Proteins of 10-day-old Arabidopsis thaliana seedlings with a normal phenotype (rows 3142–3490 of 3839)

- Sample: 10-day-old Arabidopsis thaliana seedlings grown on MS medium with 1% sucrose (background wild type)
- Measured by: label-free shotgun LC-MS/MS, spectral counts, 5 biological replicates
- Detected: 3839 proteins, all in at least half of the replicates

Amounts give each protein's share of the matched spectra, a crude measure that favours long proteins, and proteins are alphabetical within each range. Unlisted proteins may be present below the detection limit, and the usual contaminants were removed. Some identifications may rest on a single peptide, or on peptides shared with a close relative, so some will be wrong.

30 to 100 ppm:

| gene name | description |
| --- | --- |
| 2ODDC23.1 | Homoarginine-6-hydroxylase 2-ODD-C23.1 |
| AAE5 | Probable acyl-activating enzyme 5, peroxisomal |
| ABCF5 | ABC transporter F family member 5 |
| ABCI11 | ABC transporter I family member 11, chloroplastic |
| ACA8 | Calcium-transporting ATPase 8, plasma membrane-type |
| ACBP1 | Acyl-CoA-binding domain-containing protein 1 |
| ADK | Adenylate kinase 1, chloroplastic |
| AERO2 | Endoplasmic reticulum oxidoreductin-2 |
| AGAL2 | Alpha-galactosidase 2 |
| AGD14 | Probable ADP-ribosylation factor GTPase-activating protein AGD14 |
| AIH | Agmatine deiminase |
| AIR12 | Auxin-induced in root cultures protein 12 |
| ALDH3H1 | Aldehyde dehydrogenase family 3 member H1 |
| APK1 | Adenylyl-sulfate kinase 1, chloroplastic |
| ASD1 | Alpha-L-arabinofuranosidase 1 |
| At1g06060 | LisH and RanBPM domains containing protein |
| At1g07040 | 2-oxoadipate dioxygenase/decarboxylase, chloroplastic |
| At1g07360 | Zinc finger CCCH domain-containing protein 4 |
| At1g07700 | Thioredoxin-like 4, chloroplastic |
| At1g07830 | ribosomal protein L29 family protein |
| At1g08370 | mRNA-decapping enzyme-like protein |
| At1g09490 | NAD(P)-binding Rossmann-fold superfamily protein |
| At1g09740 | Adenine nucleotide alpha hydrolases-like superfamily protein |
| At1g10580 | Transducin/WD40 repeat-like superfamily protein |
| At1g15810 | S15/NS1, RNA-binding protein |
| At1g21065 | unknown protein |
| At1g22510 | RING/U-box protein with domain of unknown function (DUF 1232) |
| At1g23100 | GroES-like family protein |
| At1g25375 | Metallo-hydrolase/oxidoreductase superfamily protein |
| At1g25420 | Regulator of Vps4 activity in the MVB pathway protein |
| At1g26160 | Metal-dependent phosphohydrolase |
| At1g28350 | Tyrosine--tRNA ligase 2, cytoplasmic |
| At1g33040 | Nascent polypeptide-associated complex subunit alpha-like protein 5 |
| At1g33270 | Acyl transferase/acyl hydrolase/lysophospholipase superfamily protein |
| At1g33490 | unknown protein |
| AT1G34350.1 | unknown protein |
| At1g44920 | unknown protein |
| At1g47710 | Serpin-ZX |
| At1g48570 | zinc finger (Ran-binding) family protein |
| At1g50920 | Nucleolar GTP-binding protein 1 |
| At1g51160 | SNARE-like superfamily protein |
| At1g58280 | Phosphoglycerate mutase-like protein 2 |
| At1g61730 | Probable transcription factor At1g61730 |
| At1g65230 | Transmembrane protein, putative (DUF2358) |
| At1g69510 | cAMP-regulated phosphoprotein 19-related protein |
| At1g71790 | F-actin-capping protein subunit beta |
| At1g72340 | NagB/RpiA/CoA transferase-like superfamily protein |
| At1g77060 | Carboxyvinyl-carboxyphosphonate phosphorylmutase, chloroplastic |
| At1g77670 | Pyridoxal phosphate (PLP)-dependent transferases superfamily protein |
| At1g78010 | tRNA modification GTPase, putative |
| AT1G78880.1 | Ubiquitin-specific protease family C19-related protein |
| At2g03820 | nonsense-mediated mRNA decay NMD3 family protein |
| At2g15860 | unknown protein |
| AT2G16510.1 | ATPase, F0/V0 complex, subunit C protein |
| At2g19680 | Mitochondrial ATP synthase subunit G protein |
| At2g20760 | Clathrin light chain 1 |
| At2g24330 | Uncharacterized protein At2g24330 |
| At2g24580 | Probable sarcosine oxidase |
| AT2G27030.2 | calmodulin 5 |
| At2g29180 | unknown protein |
| AT2G29720.1 | FAD/NAD(P)-binding oxidoreductase family protein |
| At2g30105 | LRR repeats and ubiquitin-like domain-containing protein At2g30105 |
| At2g31240 | Tetratricopeptide repeat (TPR)-like superfamily protein |
| At2g32850 | Protein kinase superfamily protein |
| At2g35010 | Thioredoxin O1, mitochondrial |
| At2g35450 | catalytics |
| At2g37680 | Glucose-induced degradation-like protein |
| At2g39670 | Radical SAM superfamily protein |
| At2g40730 | Protein kinase family protein with ARM repeat domain |
| At2g43180 | Phosphoenolpyruvate carboxylase family protein |
| At2g43610 | Endochitinase At2g43610 |
| At2g44050 | 6,7-dimethyl-8-ribityllumazine synthase, chloroplastic |
| At2g44310 | Calcium-binding EF-hand family protein |
| At2g47710 | Adenine nucleotide alpha hydrolases-like superfamily protein |
| At2g48020 | Sugar transporter ERD6-like 7 |
| At3g01660 | S-adenosyl-L-methionine-dependent methyltransferases superfamily protein |
| At3g02900 | unknown protein |
| At3g04480 | endoribonucleases |
| At3g04650 | FAD/NAD(P)-binding oxidoreductase family protein |
| At3g04760 | Pentatricopeptide repeat-containing protein At3g04760, chloroplastic |
| At3g04780 | PITH domain-containing protein At3g04780 |
| At3g05190 | Branched-chain-amino-acid aminotransferase-like protein 1 |
| At3g10130 | Heme-binding-like protein At3g10130, chloroplastic |
| At3g11560 | LETM1-like protein |
| At3g13560 | Glucan endo-1,3-beta-glucosidase 4 |
| At3g15450 | Aluminium induced protein with YGL and LRDR motifs |
| At3g20920 | translocation protein-related |
| At3g28220 | TRAF-like family protein |
| At3g32930 | unknown protein |
| At3g44380 | Late embryogenesis abundant (LEA) hydroxyproline-rich glycoprotein family |
| At3g45310 | Thiol protease aleurain-like |
| At3g51660 | Tautomerase/MIF superfamily protein |
| At3g51980 | ARM repeat superfamily protein |
| At3g52390 | TatD related DNase |
| AT3G57000.1 | nucleolar essential protein-related |
| AT3G57220.1 | Glycosyl transferase family 4 protein |
| At3g58660 | Ribosomal protein L1p/L10e family |
| At3g59490 | unknown protein |
| At3g61080 | Protein-ribulosamine 3-kinase, chloroplastic |
| At3g62110 | Pectin lyase-like superfamily protein |
| At4g01883 | Polyketide cyclase / dehydrase and lipid transport protein |
| At4g02725 | unknown protein |
| At4g08280 | Thioredoxin superfamily protein |
| At4g12340 | copper ion binding |
| At4g12980 | Cytochrome b561 and DOMON domain-containing protein At4g12980 |
| At4g13500 | unknown protein |
| At4g13730 | Ypt/Rab-GAP domain of gyp1p superfamily protein |
| At4g15390 | HXXXD-type acyl-transferase family protein |
| At4g15790 | unknown protein |
| AT4G16060.1 | unknown protein |
| At4g16180 | unknown protein |
| At4g17260 | Lactate/malate dehydrogenase family protein |
| At4g21110 | G10 family protein |
| At4g26210 | Mitochondrial ATP synthase subunit G protein |
| At4g28360 | Ribosomal protein L22p/L17e family protein |
| At4g28400 | Probable protein phosphatase 2C 58 |
| At4g29480 | Mitochondrial ATP synthase subunit G protein |
| AT4G29520.1 | LOCATED IN: endoplasmic reticulum, plasma membrane |
| At4g29700 | Alkaline-phosphatase-like family protein |
| At4g29870 | Oligosaccharyltransferase complex/magnesium transporter family protein |
| At4g31810 | Small ribosomal subunit protein mS47 |
| At4g32605 | Mitochondrial glycoprotein family protein |
| At4g33110 | S-adenosyl-L-methionine-dependent methyltransferases superfamily protein |
| At4g33400 | Vacuolar import/degradation, Vid27-related protein |
| At4g33640 | Costars family protein At4g33640 |
| At4g36750 | Probable NAD(P)H dehydrogenase (quinone) FQR1-like 2 |
| At4g36945 | PLC-like phosphodiesterases superfamily protein |
| At4g37300 | maternal effect embryo arrest 59 |
| At5g01750 | Protein LURP-one-related 15 |
| AT5G02710.1 | unknown protein |
| At5g02890 | HXXXD-type acyl-transferase family protein |
| At5g03460 | unknown protein |
| At5g03610 | GDSL esterase/lipase At5g03610 |
| At5g04440 | Protein of unknown function (DUF1997) |
| AT5G05480.1 | Peptide-N4-(N-acetyl-beta-glucosaminyl)asparagine amidase A protein |
| AT5G08580.1 | Calcium-binding EF hand family protein |
| At5g11280 | unknown protein |
| At5g11340 | Acyl-CoA N-acyltransferases (NAT) superfamily protein |
| At5g11810 | unknown protein |
| At5g12410 | THUMP domain-containing protein |
| At5g14170 | SWI/SNF complex component SNF12 homolog |
| At5g15750 | Alpha-L RNA-binding motif/Ribosomal protein S4 family protein |
| At5g16150 | Plastidic glucose transporter 4 |
| At5g19140 | Aluminium induced protein with YGL and LRDR motifs |
| At5g19680 | Protein phosphatase 1 regulatory inhibitor subunit PPP1R7 homolog |
| At5g19850 | alpha/beta-Hydrolases superfamily protein |
| At5g20400 | 2-oxoglutarate (2OG) and Fe(II)-dependent oxygenase superfamily protein |
| At5g21060 | Glyceraldehyde-3-phosphate dehydrogenase-like family protein |
| AT5G22340.1 | unknown protein |
| At5g22580 | Stress-response A/B barrel domain-containing protein At5g22580 |
| At5g24710 | Transducin/WD40 repeat-like superfamily protein |
| At5g26880 | AGAMOUS-like 26 |
| AT5G40490.1 | RNA-binding (RRM/RBD/RNP motifs) family protein |
| AT5G44000 | Glutathione S-transferase family protein |
| At5g45950 | GDSL esterase/lipase At5g45950 |
| At5g48900 | Probable pectate lyase 20 |
| At5g51840 | unknown protein |
| At5g53620 | unknown protein |
| At5g55670 | RNA-binding (RRM/RBD/RNP motifs) family protein |
| At5g58030 | Transport protein particle (TRAPP) component |
| At5g61450 | P-loop containing nucleoside triphosphate hydrolases superfamily protein |
| At5g61820 | FUNCTIONS IN: molecular_function unknown |
| At5g66090 | unknown protein |
| ATS3B | Embryo-specific protein ATS3B |
| AVT6A | Amino acid transporter AVT6A |
| B''BETA | Serine/threonine protein phosphatase 2A regulatory subunit B''beta |
| BGAL4 | Beta-galactosidase 4 |
| BXL4 | Beta-D-xylosidase 4 |
| CAR7 | Protein C2-DOMAIN ABA-RELATED 7 |
| CAX1 | Vacuolar cation/proton exchanger 1 |
| CBSDUF6 | DUF21 domain-containing protein At4g33700 |
| CCR4-1 | Carbon catabolite repressor protein 4 homolog 1 |
| CHMP1B | ESCRT-related protein CHMP1B |
| CID12 | Polyadenylate-binding protein-interacting protein 12 |
| CID7 | Polyadenylate-binding protein-interacting protein 7 |
| COG2 | Conserved oligomeric Golgi complex subunit 2 |
| COQ3 | Ubiquinone biosynthesis O-methyltransferase, mitochondrial |
| COX2 | Cytochrome c oxidase subunit 2 |
| CPRD49 | GDSL esterase/lipase CPRD49 |
| CRRSP55 | Cysteine-rich repeat secretory protein 55 |
| CSD1 | Superoxide dismutase [Cu-Zn] 1 |
| CSE | Caffeoylshikimate esterase |
| CSLE1 | Cellulose synthase-like protein E1 |
| CSN5A | COP9 signalosome complex subunit 5a |
| CSP4 | Cold shock domain-containing protein 4 |
| CuAOgamma1 | Amine oxidase [copper-containing] gamma 1 |
| CUL3A | Cullin-3A |
| CURT1D | Protein CURVATURE THYLAKOID 1D, chloroplastic |
| CXE18 | Probable carboxylesterase 18 |
| CYP21-4 | Peptidyl-prolyl cis-trans isomerase CYP21-4 |
| CYP71B26 | Cytochrome P450 71B26 |
| CYP72A15 | Cytochrome P450 72A15 |
| CYP86A2 | Cytochrome P450 86A2 |
| CYTC-2 | Cytochrome c-2 |
| DDB1A | DNA damage-binding protein 1a |
| DDB1B | DNA damage-binding protein 1b |
| DHDPS1 | 4-hydroxy-tetrahydrodipicolinate synthase 1, chloroplastic |
| DHNAT1 | 1,4-dihydroxy-2-naphthoyl-CoA thioesterase 1 |
| DIR6 | Dirigent protein 6 |
| DJ1C | Protein DJ-1 homolog C |
| DPD1 | Exonuclease DPD1, chloroplastic/mitochondrial |
| DPL1 | Sphingosine-1-phosphate lyase |
| DWF5 | 7-dehydrocholesterol reductase |
| EHD1 | EH domain-containing protein 1 |
| ENODL17 | Early nodulin-like protein 17 |
| ERD7 | Protein EARLY-RESPONSIVE TO DEHYDRATION 7, chloroplastic |
| EX2 | Protein EXECUTER 2, chloroplastic |
| EXPA11 | Expansin-A11 |
| FAX2 | Protein FATTY ACID EXPORT 2, chloroplastic |
| FDC2 | Ferredoxin C 2, chloroplastic |
| FEY | Dehydrogenase/reductase SDR family member FEY |
| FKBP16-1 | Peptidyl-prolyl cis-trans isomerase FKBP16-1, chloroplastic |
| FOLB1 | Dihydroneopterin aldolase 1 |
| FOLB2 | Dihydroneopterin aldolase 2 |
| GC6 | Golgin candidate 6 |
| GET3D | ATPase GET3D, chloroplastic |
| GFA2 | Chaperone protein dnaJ GFA2, mitochondrial |
| GSNAP | Gamma-soluble NSF attachment protein |
| GSTU7 | Glutathione S-transferase U7 |
| GULLO2 | L-gulonolactone oxidase 2 |
| HDT1 | Histone deacetylase HDT1 |
| HEXO1 | Beta-hexosaminidase 1 |
| HIPL1 | HIPL1 protein |
| HMGA | HMG-Y-related protein A |
| HOZ | Non-canonical heme oxygenase HOZ, chloroplastic |
| HTR2 | Histone H3.1 |
| IMPA3 | Importin subunit alpha-3 |
| IPT9 | tRNA dimethylallyltransferase 9 |
| IRT1 | Fe(2+) transport protein 1 |
| ISA1 | Isoamylase 1, chloroplastic |
| IWS2 | Protein IWS1 homolog 2 |
| KIN14M | Kinesin-like protein KIN-14M |
| KU80 | ATP-dependent DNA helicase 2 subunit KU80 |
| LAC7 | Laccase-7 |
| LHCA6 | Photosystem I chlorophyll a/b-binding protein 6, chloroplastic |
| LIP1 | Lipoyl synthase, mitochondrial |
| LIP2 | Octanoyltransferase LIP2, mitochondrial |
| LPA2 | Protein LPA2 |
| LPAT2 | 1-acyl-sn-glycerol-3-phosphate acyltransferase 2 |
| LPCAT1 | Lysophospholipid acyltransferase 1 |
| LTP1 | Non-specific lipid-transfer protein 1 |
| LTPG1 | Non-specific lipid transfer protein GPI-anchored 1 |
| MAG5 | Protein transport protein SEC16A homolog |
| MAM3 | Methylthioalkylmalate synthase 3, chloroplastic |
| MAPDA | N6-mAMP deaminase |
| MDAR3 | Monodehydroascorbate reductase 3 |
| MEMB12 | Membrin-12 |
| MFL1 | Protein MITOFERRINLIKE 1, chloroplastic |
| MIC10 | MICOS complex subunit MIC10 |
| MIRO2 | Mitochondrial Rho GTPase 2 |
| MLP28 | MLP-like protein 28 |
| MOS11 | Protein MODIFIER OF SNC1 11 |
| MPH1 | Protein MAINTENANCE OF PSII UNDER HIGH LIGHT 1 |
| MSSP1 | Monosaccharide-sensing protein 1 |
| MT-CYB | Cytochrome b |
| MTV1 | Protein MODIFIED TRANSPORT TO THE VACUOLE 1 |
| NAPRT1 | Nicotinate phosphoribosyltransferase 1 |
| NBP35 | Cytosolic Fe-S cluster assembly factor NBP35 |
| ND1 | NADH-ubiquinone oxidoreductase chain 1 |
| ND5 | NADH-ubiquinone oxidoreductase chain 5 |
| NUP58 | Nuclear pore complex protein NUP58 |
| NUP93A | Nuclear pore complex protein NUP93A |
| PAI2 | N-(5'-phosphoribosyl)anthranilate isomerase 2, chloroplastic |
| PBD2 | Proteasome subunit beta type-2-B |
| PER17 | Peroxidase 17 |
| PER39 | Peroxidase 39 |
| PER62 | Peroxidase 62 |
| petD | Cytochrome b6-f complex subunit 4 |
| PFD3 | Prefoldin subunit 3 |
| PHOS34 | Universal stress protein PHOS34 |
| PHOX3 | Protein PHOX3 |
| PHT4;4 | Ascorbate transporter, chloroplastic |
| PLSP1 | Chloroplast processing peptidase |
| PMD1 | Peroxisomal and mitochondrial division factor 1 |
| PME2 | Pectinesterase 2 |
| PNG1 | Peptide-N(4)-(N-acetyl-beta-glucosaminyl)asparagine amidase |
| PP2A1 | Serine/threonine-protein phosphatase PP2A-1 catalytic subunit |
| PPT1 | Phosphoenolpyruvate/phosphate translocator 1, chloroplastic |
| PPX1 | Serine/threonine-protein phosphatase PP-X isozyme 1 |
| PRA1B2 | PRA1 family protein B2 |
| PRA1D | PRA1 family protein D |
| PRMT10 | Protein arginine N-methyltransferase PRMT10 |
| PRP19A | Pre-mRNA-processing factor 19 homolog 1 |
| PTB | Polypyrimidine tract-binding protein homolog 1 |
| PTI11 | PTI1-like tyrosine-protein kinase 1 |
| PUB13 | U-box domain-containing protein 13 |
| PUMP5 | Mitochondrial uncoupling protein 5 |
| PUX7 | Plant UBX domain-containing protein 7 |
| PVA22 | Vesicle-associated protein 2-2 |
| PVA42 | Vesicle-associated protein 4-2 |
| QUA2 | Probable pectin methyltransferase QUA2 |
| RAD52-1 | DNA repair RAD52-like protein 1, mitochondrial |
| RAD52-2 | DNA repair RAD52-like protein 2, chloroplastic |
| RBP45C | Polyadenylate-binding protein RBP45C |
| RER1A | Protein RER1A |
| RER1B | Protein RER1B |
| RER3 | Protein RETICULATA-RELATED 3, chloroplastic |
| RGTB1 | Geranylgeranyl transferase type-2 subunit beta 1 |
| RH12 | DEAD-box ATP-dependent RNA helicase 12 |
| RH20 | DEAD-box ATP-dependent RNA helicase 20 |
| RIBA2 | Monofunctional riboflavin biosynthesis protein RIBA 2, chloroplastic |
| RNC1 | Ribonuclease III domain-containing protein RNC1, chloroplastic |
| RNU1 | U1 small nuclear ribonucleoprotein 70 kDa |
| ROSY1 | MD-2-related lipid-recognition protein ROSY1 |
| RPA2A | Replication protein A 32 kDa subunit A |
| RPL18AC | Large ribosomal subunit protein eL20x |
| rpl20 | Large ribosomal subunit protein bL20c |
| RPL35A | Large ribosomal subunit protein uL29z |
| RPL3B | Large ribosomal subunit protein uL3m |
| rps14 | Small ribosomal subunit protein uS14c |
| rps18 | Small ribosomal subunit protein bS18c |
| RPS28C | Small ribosomal subunit protein eS28x |
| SAT5 | Serine acetyltransferase 5 |
| SBT2.5 | Subtilisin-like protease SBT2.5 |
| SBT4.12 | Subtilisin-like protease SBT4.12 |
| SCAMP4 | Secretory carrier-associated membrane protein 4 |
| SDH7A | Succinate dehydrogenase subunit 7A, mitochondrial |
| SEC13B | Protein transport protein SEC13 homolog B |
| SEC15B | Exocyst complex component SEC15B |
| SEC221 | 25.3 kDa vesicle transport protein SEC22-1 |
| SEC61G3 | Protein transport protein Sec61 subunit gamma-3 |
| SKIP16 | F-box protein SKIP16 |
| SMD3A | Small nuclear ribonucleoprotein SmD3a |
| SNAT2 | GCN5-related N-acetyltransferase 1, chloroplastic |
| SQD2 | Sulfoquinovosyl transferase SQD2 |
| SRK2D | Serine/threonine-protein kinase SRK2D |
| SS4 | Probable starch synthase 4, chloroplastic/amyloplastic |
| SUC2 | Sucrose transport protein SUC2 |
| SWA1 | Protein SLOW WALKER 1 |
| SYP51 | Syntaxin-51 |
| TAAC | Thylakoid ADP,ATP carrier protein, chloroplastic |
| TFIIS | Transcription elongation factor TFIIS |
| THO7B | THO complex subunit 7B |
| TIC22L | Protein TIC 22-like, chloroplastic |
| TIM50 | Mitochondrial import inner membrane translocase subunit TIM50 |
| TNO1 | Trans-Golgi network-localized SYP41-interacting protein 1 |
| TOL9 | TOM1-like protein 9 |
| TPS5 | Alpha,alpha-trehalose-phosphate synthase [UDP-forming] 5 |
| UBC1 | Ubiquitin-conjugating enzyme E2 1 |
| UBP1A | Oligouridylate-binding protein 1A |
| UGT71C4 | Flavonol 3-O-glucosyltransferase UGT71C4 |
| UGT71C5 | UDP-glycosyltransferase 71C5 |
| VIP6 | Protein CTR9 homolog |
| VPS45 | Vacuolar protein sorting-associated protein 45 homolog |
| VPS54 | Vacuolar protein sorting-associated protein 54, chloroplastic |
| VPS9A | Vacuolar protein sorting-associated protein 9A |
| WLIM1 | LIM domain-containing protein WLIM1 |
| YMF19 | ATP synthase protein YMF19 |
| Z-ISO | 15-cis-zeta-carotene isomerase, chloroplastic |